mleN Malate-2H(+)/Na(+)-lactate antiporter, Bacillus subtilis

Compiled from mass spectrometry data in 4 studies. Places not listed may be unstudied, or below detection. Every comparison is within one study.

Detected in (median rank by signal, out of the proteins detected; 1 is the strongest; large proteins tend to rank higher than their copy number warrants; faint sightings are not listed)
  cultured cells [#580 of 1700 (4 studies, 450 to 660)]

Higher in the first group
  Bacillus subtilis cultures grown in LB medium at 37 °C | 60 min at 54 °C vs before heat shock, ymcA deletion | 3× (n=3)

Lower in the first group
  Bacillus subtilis PY79 wild-type cells | 3% ethanol (60 min) vs untreated | 1.7× (n=3)
  Bacillus subtilis PY79 cells with clean deletion of rsbRA-rsbS and all other stressosome components | 3% ethanol (60 min) vs untreated, in stressosome deletion strain | 2.1× (n=3)
  Bacillus subtilis PY79 cells with stop codons in rsbRA and rsbS and deletion of other stressosome components | 3% ethanol (60 min) vs untreated, in rsbRA/rsbS stop-codon strain | 2.3× (n=3)
  Bacillus subtilis 168 cells grown in LB | transition phase vs late exponential phase, wild type | quantified only in WT late exp. (n=4)